Sus scrofa TTC27 Tetratricopeptide repeat protein 27

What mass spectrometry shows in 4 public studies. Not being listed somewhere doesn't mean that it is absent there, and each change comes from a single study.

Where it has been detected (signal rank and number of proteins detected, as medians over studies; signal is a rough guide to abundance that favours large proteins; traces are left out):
- pancreas [no. 2400 of 6900 (1 study)]
- pancreatic ductal organoids [no. 3300 of 8300 (1 study)]
- liver [no. 3700 of 5600 (1 study)]
- pituitary gland [no. 4300 of 6400 (1 study)]